## Plasmodium falciparum PF3D7_1474600 (Vacuole membrane protein 1, putative)

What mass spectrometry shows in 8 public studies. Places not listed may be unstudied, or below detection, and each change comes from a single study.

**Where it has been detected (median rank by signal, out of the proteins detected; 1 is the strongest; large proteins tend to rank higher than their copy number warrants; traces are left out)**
- gametocytes [no. 510 of 4300 (1 study)]
- cultured cells (Plasmodium falciparum with Homo sapiens) [no. 590 of 2500 (1 study)]
- stage V gametocytes [no. 560 of 2300 (1 study)]
- cultured cells [no. 750 of 3500 (3 studies, 200 to 1000)]
- asexual blood stage (Plasmodium falciparum with Homo sapiens) [no. 1500 of 5900 (1 study)]

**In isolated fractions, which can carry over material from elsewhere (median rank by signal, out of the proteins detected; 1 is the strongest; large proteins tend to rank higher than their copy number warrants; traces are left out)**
- gametocytes, 35-45% sucrose fraction [no. 100 of 1700 (1 study)]
- gametocytes, 45-60% sucrose fraction [no. 120 of 1700 (1 study)]
- gametocytes, 25-35% sucrose fraction [no. 160 of 1600 (1 study)]

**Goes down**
- Plasmodium falciparum IGP2 gametocytes in cultured human red blood cells; DPL deletion vs wild type, day 9: 1.5x (n=4)
- Plasmodium falciparum IGP2 gametocytes in cultured human red blood cells; DPL deletion vs wild type, day 12: 1.8x (n=4)

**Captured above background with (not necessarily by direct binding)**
- probe pull-downs from saponin-freed Plasmodium falciparum 3D7 blood-stage parasites; probe 1591 pull-down vs DMSO control: quantified only in probe 1591 (n=3)